**Myb-related transcription factor, partner of profilin (Mypop) in Mus musculus**

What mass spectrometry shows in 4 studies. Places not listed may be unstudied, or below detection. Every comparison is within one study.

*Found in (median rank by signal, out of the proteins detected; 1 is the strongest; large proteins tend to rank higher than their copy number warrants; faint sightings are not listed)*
• corpus callosum: rank 1500 of 4500 (1 study)
• cortical neurons: rank 5700 of 8600 (1 study)

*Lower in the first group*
• corpus callosum of mice | lysolecithin lesion at 14 dpi vs no injection | 1.8-fold (n=5)
• primary cortical neurons cultured from E16.5 C57BL/6 mouse embryos | NMDA-induced chemical LTD vs untreated | 1.5-fold (n=4)
• quiescent primary lung fibroblasts from mice, grown to confluence in culture | 450 mOsm/l medium vs 350 mOsm/l control, both at 37 °C | 2.7-fold (n=2)
• quiescent primary lung fibroblasts from mice, grown to confluence in culture | 32 °C vs 37 °C, both in 350 mOsm/l medium | 2-fold (n=2)

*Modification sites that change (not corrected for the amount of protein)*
• S182 phosphorylation (Q8R4U1): cortex of 4-6 week-old mice | TrkC D240A;D242A knock-in vs wild type | 1.3-fold lower (n=4)